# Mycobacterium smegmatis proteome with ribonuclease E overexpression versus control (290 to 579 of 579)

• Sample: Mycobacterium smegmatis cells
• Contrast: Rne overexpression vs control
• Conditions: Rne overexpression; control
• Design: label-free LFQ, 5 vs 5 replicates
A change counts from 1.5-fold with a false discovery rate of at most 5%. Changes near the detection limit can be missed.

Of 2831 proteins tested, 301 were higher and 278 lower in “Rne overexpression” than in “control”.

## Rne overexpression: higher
Symbol,Protein name,Factor,Replicates agreeing
MSMEG_5221,GCN5-related N-acetyltransferase,1.9-fold,5/5
MSMEG_6665,Integral membrane protein,1.9-fold,5/5
MSMEG_0093,Putative S-adenosyl-L-methionine-dependent methyltransferase MSMEG_0093,1.9-fold,5/5
MSMEG_0316,Putative NagC regulator,1.9-fold,5/5
MSMEG_0688,Aspartate aminotransferase,1.9-fold,5/5
MSMEG_6601,Protein kinase,1.9-fold,5/5
MSMEG_1516,Thioredoxin reductase,1.9-fold,5/5
MSMEG_2092,D-aminopeptidase,1.9-fold,5/5
MSMEG_1060,Putative Lsr2 protein,1.9-fold,5/5
MSMEG_3045,Integral membrane protein,1.9-fold,5/5
MSMEG_4088,Transposase,1.9-fold,5/5
MSMEG_6750,EvbL,1.9-fold,5/5
MSMEG_3016,Transglutaminase-like domain-containing protein,1.9-fold,5/5
MSMEG_5774,tRNA-dihydrouridine synthase,1.9-fold,5/5
obg,GTPase Obg,1.9-fold,5/5
MSMEG_1526,Cutinase,1.8-fold,5/5
MSMEG_2973,Peptidyl-prolyl cis-trans isomerase,1.8-fold,5/5
MSMEG_6740,1-aminocyclopropane-1-carboxylate deaminase,1.8-fold,5/5
MSMEG_6257,Aspartokinase,1.8-fold,5/5
MSMEG_0114,"Extracellular solute-binding protein, family protein 3",1.8-fold,5/5
MSMEG_4495,CBS domain protein,1.8-fold,5/5
MSMEG_6085,"Hydrolase, alpha/beta hydrolase fold family protein",1.8-fold,2/2
MSMEG_4396,Isochorismatase hydrolase,1.8-fold,5/5
MSMEG_0828,Immunogenic protein MPT63,1.8-fold,5/5
MSMEG_5637,Penicillin-binding protein 4,1.8-fold,5/5
modA,"Molybdate ABC transporter, periplasmic molybdate-binding protein",1.8-fold,5/5
MSMEG_4497,PhoH family protein,1.8-fold,5/5
MSMEG_2582,Uncharacterized protein,1.8-fold,5/5
MSMEG_5770,Uncharacterized protein,1.8-fold,5/5
MSMEG_2974,Peptidyl-prolyl cis-trans isomerase,1.8-fold,5/5
MSMEG_6414,Septum formation-related domain-containing protein,1.8-fold,5/5
uvrB,UvrABC system protein B,1.8-fold,5/5
MSMEG_0834,Tuberculin related peptide,1.8-fold,5/5
MSMEG_5660,ABC transporter ATP-binding protein,1.8-fold,5/5
MSMEG_2658,Beta-lactamase,1.8-fold,5/5
MSMEG_3300,"Oxidoreductase, Gfo/Idh/MocA family protein",1.8-fold,5/5
MSMEG_3795,Recombinase RecA,1.7-fold,5/5
ethA,FAD-containing monooxygenase EthA,1.7-fold,5/5
MSMEG_0504,Carbohydrate kinase,1.7-fold,5/5
MSMEG_5679,Putative DNA-binding protein,1.7-fold,4/5
MSMEG_5612,Amino-acid acetyltransferase,1.7-fold,5/5
MSMEG_0203,"IS1096, tnpR protein",1.7-fold,5/5
MSMEG_5519,Monooxygenase,1.7-fold,5/5
MSMEG_5827,Glyoxalase family protein,1.7-fold,5/5
MSMEG_6362,Quinone oxidoreductase,1.7-fold,5/5
MSMEG_0422,Transferase,1.7-fold,5/5
MSMEG_4985,Carbonic anhydrase,1.7-fold,5/5
MSMEG_4557,"ABC transporter, ATP-binding protein",1.7-fold,5/5
MSMEG_3855,Lipoprotein,1.7-fold,5/5
MSMEG_5479,Type I antifreeze protein,1.7-fold,5/5
MSMEG_0866,DNA or RNA helicase of superfamily protein II,1.7-fold,5/5
MSMEG_2989,LacI family protein transcriptional regulator,1.7-fold,5/5
pyrR,Bifunctional protein PyrR,1.7-fold,5/5
MSMEG_4595,"Probable serine/threonine-protein kinase PknH, putative",1.7-fold,5/5
MSMEG_1682,Flavin-containing monooxygenase FMO,1.7-fold,5/5
pcrA,ATP-dependent DNA helicase,1.7-fold,5/5
MSMEG_6457,"Oxidoreductase molybdopterin binding domain, putative",1.7-fold,5/5
MSMEG_3637,CBS domain protein,1.7-fold,5/5
MSMEG_1244,Uncharacterized protein,1.7-fold,5/5
MSMEG_0639,Oligopeptide transport ATP-binding protein AppF,1.7-fold,5/5
MSMEG_3004,Deazaflavin-dependent nitroreductase family protein,1.7-fold,5/5
MSMEG_3812,Acyl-CoA thioesterase,1.7-fold,5/5
MSMEG_2045,Monoxygenase,1.7-fold,5/5
MSMEG_1681,Endoribonuclease L-PSP superfamily protein,1.7-fold,5/5
MSMEG_3903,Low molecular weight antigen MTB12,1.7-fold,5/5
proB,Glutamate 5-kinase,1.7-fold,5/5
MSMEG_6626,Short-chain dehydrogenase/reductase SDR,1.7-fold,4/4
hypF,Carbamoyltransferase,1.7-fold,5/5
MSMEG_3121,DNA-binding protein,1.7-fold,5/5
MSMEG_5771,Uncharacterized protein,1.7-fold,5/5
MSMEG_2264,"Peptidase M52, hydrogen uptake protein",1.7-fold,5/5
MSMEG_2606,ArsR-family protein transcriptional regulator,1.7-fold,5/5
rhaD,Rhamnulose-1-phosphate aldolase/alcohol dehydrogenase,1.6-fold,5/5
carD,RNA polymerase-binding transcription factor CarD,1.6-fold,5/5
MSMEG_1394,Probable conserved transmembrane protein,1.6-fold,5/5
MSMEG_2790,Exported alanine and valine rich protein,1.6-fold,5/5
lepB,Signal peptidase I,1.6-fold,5/5
MSMEG_0833,Fis family transcriptional regulator,1.6-fold,5/5
MSMEG_5477,2-hydroxy-3-oxopropionate reductase,1.6-fold,5/5
recB,RecBCD enzyme subunit RecB,1.6-fold,5/5
MSMEG_1247,DUF3320 domain-containing protein,1.6-fold,5/5
MSMEG_1943,ATP-dependent DNA helicase,1.6-fold,5/5
panE,2-dehydropantoate 2-reductase,1.6-fold,5/5
MSMEG_5241,GAF family protein,1.6-fold,5/5
cydD,"ABC transporter, CydDC cysteine exporter (CydDC-E) family protein, permease/ATP-binding protein CydD",1.6-fold,5/5
trmD,tRNA (guanine-N(1)-)-methyltransferase,1.6-fold,5/5
MSMEG_3140,"ABC transporter ATP-binding protein, possibly in EF-3 subfamily protein",1.6-fold,5/5
MSMEG_0760,Thioesterase family protein,1.6-fold,5/5
rsmH,Ribosomal RNA small subunit methyltransferase H,1.6-fold,5/5
recX,Regulatory protein RecX,1.6-fold,5/5
MSMEG_6456,Uncharacterized protein,1.6-fold,5/5
mmpl4a,Mmp14a protein,1.6-fold,5/5
pyrC,Dihydroorotase,1.6-fold,5/5
hisC,Histidinol-phosphate aminotransferase,1.6-fold,5/5
MSMEG_0713,"Transcriptional regulator, MerR family protein",1.6-fold,5/5
MSMEG_5935,ATP-dependent DNA helicase,1.6-fold,5/5
MSMEG_1638,Roadblock/LC7 domain protein,1.6-fold,5/5
MSMEG_2626,YlxR domain-containing protein,1.6-fold,5/5
recC,RecBCD enzyme subunit RecC,1.6-fold,5/5
MSMEG_3142,HTH-type transcriptional repressor AcnR,1.6-fold,5/5
ehuA,"Ectoine/hydroxyectoine ABC transporter, ATP-binding protein",1.6-fold,5/5
MSMEG_1837,Secreted protein,1.6-fold,5/5
MSMEG_2261,DUF1641 domain-containing protein,1.6-fold,5/5
MSMEG_1256,Uncharacterized protein,1.6-fold,4/4
MSMEG_3489,SGNH hydrolase-type esterase domain-containing protein,1.6-fold,5/5
MSMEG_0989,Uncharacterized protein,1.6-fold,5/5
MSMEG_2196,Sensory box/response regulator,1.6-fold,5/5
asd,Aspartate-semialdehyde dehydrogenase,1.6-fold,5/5
MSMEG_4488,"Hydrolase, nudix family protein",1.6-fold,4/4
MSMEG_4779,Probable regulatory protein,1.6-fold,5/5
MSMEG_1883,Glycine betaine transporter OpuD,1.6-fold,5/5
dacB,Carboxypeptidase DacB,1.6-fold,5/5
MSMEG_5792,Peroxynitrite isomerase 2,1.6-fold,5/5
MSMEG_3476,"Peptidase, M48 family protein",1.5-fold,5/5
hisD,Histidinol dehydrogenase,1.5-fold,5/5
MSMEG_6757,Glycerol operon regulatory protein,1.5-fold,5/5
MSMEG_1193,TROVE domain protein,1.5-fold,5/5
MSMEG_2788,ATP/GTP-binding integral membrane protein,1.5-fold,5/5
proS,Proline--tRNA ligase,1.5-fold,5/5
MSMEG_4896,Non-ribosomal peptide synthetase,1.5-fold,5/5
MSMEG_6639,"Transcriptional regulator, GntR family protein, putative",1.5-fold,5/5
MSMEG_0092,Probable transcriptional regulatory protein,1.5-fold,5/5
MSMEG_2475,Putative oxidoreductase YdbC,1.5-fold,5/5
MSMEG_6595,Secreted protein,1.5-fold,5/5
ispD,2-C-methyl-D-erythritol 4-phosphate cytidylyltransferase,1.5-fold,5/5
MSMEG_1802,ChaB protein,1.5-fold,5/5
MSMEG_3469,TetR family protein transcriptional regulator,1.5-fold,5/5
MSMEG_2042,Phosphotransferase enzyme family protein,1.5-fold,5/5
MSMEG_3941,GAF family protein,1.5-fold,5/5
MSMEG_5212,Uncharacterized protein,1.5-fold,4/5
mce,Methylmalonyl-CoA epimerase,1.5-fold,5/5
MSMEG_2111,Secreted chorismate mutase,1.5-fold,5/5
MSMEG_4303,Methyltransferase,1.5-fold,5/5
MSMEG_6484,Glycosyl transferase,1.5-fold,5/5
MSMEG_2657,"Peptidase, M16 family protein",1.5-fold,4/5
MSMEG_6903,"Transcriptional regulator, PadR family protein",1.5-fold,5/5
rpoZ,DNA-directed RNA polymerase subunit omega,1.5-fold,5/5
MSMEG_2402,Dihydroxyacetone kinase,1.5-fold,5/5
MSMEG_6040,Secreted protein,1.5-fold,5/5

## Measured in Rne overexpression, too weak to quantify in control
Symbol,Protein,Replicates detected
MSMEG_4740,Glycosyltransferase family protein 28,5/5
MSMEG_6297,Aldehyde dehydrogenase,4/5
MSMEG_1967,TetR-family protein transcriptional regulator,5/5
rip1,Zinc metalloprotease Rip1,4/5
MSMEG_1958,Endopeptidase La,5/5
MSMEG_4271,DUF8174 domain-containing protein,4/5
MSMEG_6744,Oxidoreductase FAD/NAD,4/5
MSMEG_5102,ABC transporter ATP-binding protein,5/5
MSMEG_5767,ER-bound oxygenase mpaB/mpaB'/Rubber oxygenase catalytic domain-containing protein,4/5
MSMEG_1280,Hypothetical cytosolic protein,5/5
MSMEG_4140,GntR-family protein transcriptional regulator,5/5
MSMEG_1388,Enoyl-CoA hydratase,4/5
MSMEG_3411,MOSC domain protein,4/5
MSMEG_6580,Transcriptional regulator family protein,4/5
MSMEG_2439,LppW protein,4/5
MSMEG_3193,"Transcriptional regulator, TetR family protein",4/5
mftF,Pre-mycofactocin glycosyltransferase,4/5

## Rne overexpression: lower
Gene,Name,Factor,Replicates agreeing
MSMEG_0741,Luciferase-like domain-containing protein,2-fold,5/5
thiG,Thiazole synthase,2-fold,5/5
MSMEG_2690,DNA translocase FtsK,2-fold,5/5
MSMEG_0215,YhhW family protein,2-fold,5/5
MSMEG_6780,Phenazine biosynthesis protein PhzF,2-fold,5/5
map,Methionine aminopeptidase,2-fold,5/5
aac,Aminoglycoside 2'-N-acetyltransferase,2-fold,5/5
thiS,Thiamine biosynthesis protein ThiS,2-fold,5/5
MSMEG_3270,"SN-glycerol-3-phosphate ABC transporter, ATP-binding protein",2-fold,5/5
MSMEG_5923,Acetyl-CoA acetyltransferase,2-fold,5/5
MSMEG_6875,Endoribonuclease L-PSP family protein,1.9-fold,5/5
MSMEG_3620,Luciferase-like domain-containing protein,1.9-fold,5/5
MSMEG_1089,Uncharacterized protein,1.9-fold,5/5
MSMEG_1662,Taurine-pyruvate aminotransferase,1.9-fold,5/5
MSMEG_3594,Anthranilate dioxygenase reductase,1.9-fold,5/5
MSMEG_4464,Modulator of DNA gyrase,1.9-fold,5/5
MSMEG_5404,Propionate--CoA ligase,1.9-fold,5/5
ispG,4-hydroxy-3-methylbut-2-en-1-yl diphosphate synthase (flavodoxin),1.9-fold,5/5
sucD,Succinate--CoA ligase,1.9-fold,5/5
MSMEG_4832,Acyl-CoA dehydrogenase,1.9-fold,5/5
MSMEG_1245,Phosphoadenosine phosphosulfate reductase,1.8-fold,5/5
MSMEG_0877,Dihydrodipicolinate synthase,1.8-fold,5/5
MSMEG_3465,Acyl-CoA synthase,1.8-fold,5/5
MSMEG_1742,Oxidoreductase,1.8-fold,5/5
MSMEG_3872,Precorrin-8X methylmutase,1.8-fold,5/5
MSMEG_6748,ATPase component of ABC transporters with duplicated ATPase domains,1.8-fold,4/4
MSMEG_0614,Putative S-adenosyl-L-methionine-dependent methyltransferase MSMEG_0614/MSMEI_0598,1.8-fold,5/5
MSMEG_4652,D-oliose 4-ketoreductase,1.8-fold,5/5
MSMEG_1350,Cyclopropane-fatty-acyl-phospholipid synthase 1,1.8-fold,5/5
mtnN,5-methylthioadenosine/S-adenosylhomocysteine nucleosidase,1.8-fold,5/5
MSMEG_3477,Possible inv protein,1.8-fold,5/5
MSMEG_6454,Luciferase-like domain-containing protein,1.8-fold,5/5
MSMEG_4288,Integral membrane protein,1.8-fold,3/3
MSMEG_2975,Metallo-beta-lactamase family protein,1.8-fold,5/5
MSMEG_2128,Malonyl CoA decarboxylase,1.8-fold,5/5
MSMEG_2535,Dehydrogenase/reductase SDR family protein member 10,1.8-fold,3/3
MSMEG_6907,MmcI protein,1.8-fold,5/5
sucC,Succinate--CoA ligase [ADP-forming] subunit beta,1.8-fold,5/5
pruA,1-pyrroline-5-carboxylate dehydrogenase,1.8-fold,5/5
bphI-2,4-hydroxy-2-oxovalerate aldolase 2,1.8-fold,5/5
MSMEG_1038,GTP cyclohydrolase II,1.8-fold,5/5
MSMEG_5486,"Peptidase S1 and S6, chymotrypsin/Hap",1.8-fold,5/5
MSMEG_0338,Acyl-CoA dehydrogenase fadE12,1.8-fold,5/5
MSMEG_6219,ATPase family protein associated with various cellular activities (AAA),1.8-fold,5/5
leuC,3-isopropylmalate dehydratase large subunit,1.8-fold,5/5
MSMEG_3198,"Hydrolase, NUDIX family protein",1.8-fold,5/5
MSMEG_3269,Putative sugar ABC transporter ATP-binding protein,1.7-fold,5/5
thpA,D-threitol-binding protein,1.7-fold,5/5
MSMEG_6941,R3H domain-containing protein,1.7-fold,5/5
MSMEG_4641,Salicylate hydroxylase,1.7-fold,4/4
purH,Bifunctional purine biosynthesis protein PurH,1.7-fold,5/5
MSMEG_0269,3-oxoacyl-[acyl-carrier-protein] reductase,1.7-fold,5/5
MSMEG_4653,"AP endonuclease, family protein 2 superfamily protein",1.7-fold,5/5
dthD,D-threitol dehydrogenase,1.7-fold,5/5
MSMEG_3748,"Thiamin pyrophosphokinase, catalytic domain protein",1.7-fold,5/5
MSMEG_5866,Alcohol dehydrogenase B,1.7-fold,5/5
MSMEG_3379,2-deoxy-D-gluconate 3-dehydrogenase,1.7-fold,5/5
MSMEG_0234,Metallopeptidase,1.7-fold,5/5
MSMEG_4715,Acyl-CoA dehydrogenase,1.7-fold,5/5
MSMEG_4342,Metallo-beta-lactamase family protein,1.7-fold,5/5
mftC,Mycofactocin maturase MftC,1.7-fold,5/5
MSMEG_1481,Putative S-adenosyl-L-methionine-dependent methyltransferase MSMEG_1481/MSMEI_1445,1.7-fold,5/5
MSMEG_1417,Glyoxalase family protein,1.7-fold,3/3
MSMEG_5721,Acetyl-CoA acetyltransferase,1.7-fold,5/5
MSMEG_4906,ThiS family protein,1.7-fold,5/5
MSMEG_2611,Pyridine nucleotide-disulphide oxidoreductase family protein,1.6-fold,5/5
acpM,Meromycolate extension acyl carrier protein,1.6-fold,5/5
MSMEG_5862,Short chain dehydrogenase,1.6-fold,4/4
MSMEG_3106,Quinone oxidoreductase,1.6-fold,5/5
MSMEG_1482,Putative S-adenosyl-L-methionine-dependent methyltransferase MSMEG_1482/MSMEI_1446,1.6-fold,5/5
MSMEG_6779,Mycothiol-dependent maleylpyruvate isomerase metal-binding domain-containing protein,1.6-fold,5/5
MSMEG_6733,"Hydrolase, carbon-nitrogen family protein",1.6-fold,5/5
MSMEG_0049,Pirin domain protein,1.6-fold,5/5
MSMEG_2073,CAIB/BAIF family protein,1.6-fold,5/5
MSMEG_5886,Enoyl-CoA hydratase,1.6-fold,5/5
MSMEG_4474,Acyl-CoA oxidase,1.6-fold,5/5
mhpF,Acetaldehyde dehydrogenase 2,1.6-fold,5/5
MSMEG_5276,Enoyl-CoA hydratase,1.6-fold,5/5
atpG,ATP synthase gamma chain,1.6-fold,5/5
MSMEG_5362,Transmembrane protein,1.6-fold,5/5
xylB,Xylulose kinase,1.6-fold,5/5
MSMEG_5790,Uncharacterized protein MSMEG_5790/MSMEI_5637,1.6-fold,5/5
phoH2,Protein PhoH2,1.6-fold,5/5
MSMEG_0435,Allophanate hydrolase subunit 2,1.6-fold,5/5
MSMEG_2360,4-coumarate:CoA ligase,1.6-fold,5/5
MSMEG_5830,29 kDa antigen Cfp29,1.6-fold,5/5
derK,D-erythrulose kinase,1.6-fold,5/5
MSMEG_6574,Peroxynitrite isomerase 1,1.6-fold,4/4
leuD,3-isopropylmalate dehydratase small subunit,1.6-fold,5/5
MSMEG_2394,Putative cystathionine gamma-synthase,1.6-fold,5/5
MSMEG_2451,"HAD-superfamily protein hydrolase, subfamily protein IIA",1.6-fold,5/5
MSMEG_3247,Branched-chain amino acid ABC transporter substrate-binding protein,1.6-fold,5/5
MSMEG_4306,Uncharacterized protein,1.6-fold,5/5
ureG,Urease accessory protein UreG,1.6-fold,5/5
MSMEG_1033,Ribonucleoside-diphosphate reductase subunit beta,1.6-fold,5/5
MSMEG_2416,Cell division initiation protein,1.6-fold,5/5
MSMEG_6815,Secreted protein,1.6-fold,5/5
MSMEG_4299,Enoyl-CoA hydratase/isomerase,1.6-fold,5/5
MSMEG_4463,CalR5 protein,1.5-fold,5/5
cysM,Cysteine synthase B,1.5-fold,5/5
atpA,ATP synthase subunit alpha,1.5-fold,5/5
eccA1,ESX-1 secretion system protein EccA1,1.5-fold,5/5
MSMEG_0301,"Oxidoreductase, FAD-binding",1.5-fold,5/5
MSMEG_0976,Uncharacterized protein,1.5-fold,5/5
MSMEG_3604,Sorbitol utilization protein SOU2,1.5-fold,5/5
etfB,"Electron transfer flavoprotein, beta subunit",1.5-fold,5/5
MSMEG_2941,NAD dependent epimerase/dehydratase family protein,1.5-fold,5/5
MSMEG_4199,"Phospholipid-binding protein, PBP family",1.5-fold,5/5
pgm,"Phosphoglucomutase, alpha-D-glucose phosphate-specific",1.5-fold,5/5
hutH,Histidine ammonia-lyase,1.5-fold,5/5
MSMEG_0441,Mycothiol-dependent maleylpyruvate isomerase metal-binding domain-containing protein,1.5-fold,5/5
MSMEG_3932,14 kDa antigen,1.5-fold,5/5
MSMEG_3216,Peroxiredoxin Q,1.5-fold,5/5
MSMEG_0938,DUF3109 family protein,1.5-fold,5/5
MSMEG_1635,Nitroreductase family protein,1.5-fold,5/5
atpD,ATP synthase subunit beta,1.5-fold,5/5
MSMEG_5287,Dehydrogenase,1.5-fold,5/5
MSMEG_6190,Metallo-beta-lactamase family protein,1.5-fold,5/5
folK,2-amino-4-hydroxy-6-hydroxymethyldihydropteridine pyrophosphokinase,1.5-fold,5/5

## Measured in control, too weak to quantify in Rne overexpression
Symbol,Protein name,Replicates detected
pcaH,"Protocatechuate 3,4-dioxygenase, beta subunit",5/5
MSMEG_1185,"Transcriptional regulator, AsnC family protein",4/5
MSMEG_3544,Luciferase-like domain-containing protein,5/5
MSMEG_3970,Glutamyl-tRNA(Gln) amidotransferase subunit A,5/5
MSMEG_3988,"Transcriptional regulator, AsnC family protein",4/5
MSMEG_5504,Conserved secreted protein,4/5
MSMEG_4515,Putative non-ribosomal peptide synthetase,4/5
MSMEG_0327,Aldehyde dehydrogenase,4/5
MSMEG_1012,Alkaline phosphatase,4/5
MSMEG_3395,Short chain dehydrogenase,4/5
MSMEG_0523,DNA-binding protein,4/5
MSMEG_4710,Dihydrolipoamide acetyltransferase component of pyruvate dehydrogenase complex,5/5
MSMEG_3248,ABC transporter branched chain amino acid transport permease,4/5
MSMEG_6314,Haloalkane dehalogenase 1,4/5
MSMEG_1107,"Isonitrile hydratase, putative",5/5